Title: CTSF – Cathepsin F in Sus scrofa

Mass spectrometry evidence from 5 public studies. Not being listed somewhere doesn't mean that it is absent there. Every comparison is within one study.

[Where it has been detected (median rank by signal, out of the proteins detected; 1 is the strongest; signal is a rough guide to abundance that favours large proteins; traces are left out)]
- sperm; rank 100 of 1800 (1 study)
- sperm; rank 110 of 1700 (1 study)
- cerebrospinal fluid; rank 470 of 740 (1 study)
- anterior pituitary cells; rank 4200 of 6400 (1 study)
- pancreatic ductal organoids; rank 5300 of 8300 (1 study)